# Gnas – Guanine nucleotide-binding protein G(s) subunit alpha in Mesocricetus auratus

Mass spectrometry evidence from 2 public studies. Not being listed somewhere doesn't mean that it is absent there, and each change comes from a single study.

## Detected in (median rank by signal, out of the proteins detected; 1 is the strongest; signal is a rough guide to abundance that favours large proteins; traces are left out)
* BHK-21 cells [no. 1000 of 7000 (1 study)]
* inferior colliculus [no. 1100 of 5000 (1 study)]

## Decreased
* 4 °C cold exposure vs 37 °C, in hamster BHK-21 fibroblast cells: 1.5× (n=4)